**Exocyst complex component 2 (EXOC2), Sus scrofa**

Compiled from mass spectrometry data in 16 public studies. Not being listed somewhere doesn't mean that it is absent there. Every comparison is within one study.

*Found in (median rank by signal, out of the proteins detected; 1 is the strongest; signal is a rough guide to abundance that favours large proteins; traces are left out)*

cerebral cortex: no. 1100 of 4600 (1 study)
caudate nucleus: no. 1400 of 5100 (1 study)
pituitary gland: no. 2000 of 6400 (1 study)
right atrium: no. 2000 of 5200 (1 study)
cecum: no. 1600 of 3500 (1 study)
left atrium: no. 2000 of 5200 (1 study)
left ventricle: no. 2000 of 5000 (1 study)
anterior pituitary cells: no. 2300 of 6400 (1 study)
right ventricle: no. 2100 of 5000 (1 study)
kidney: no. 1800 of 3300 (1 study)
granulosa cells: no. 2100 of 4300 (1 study)
lung: no. 2600 of 6100 (1 study)
pancreatic ductal organoids: no. 3000 of 8300 (1 study)
lung lower lobe: no. 2000 of 3200 (1 study)
liver: no. 2600 of 5600 (1 study)
lung upper lobe: no. 2000 of 2900 (1 study)
longissimus dorsi muscle: no. 2600 of 5100 (1 study)
lung: no. 2600 of 4600 (1 study)
endometrium: no. 3000 of 5100 (1 study)
pancreas: no. 3800 of 6500 (2 studies, 3700 to 3800)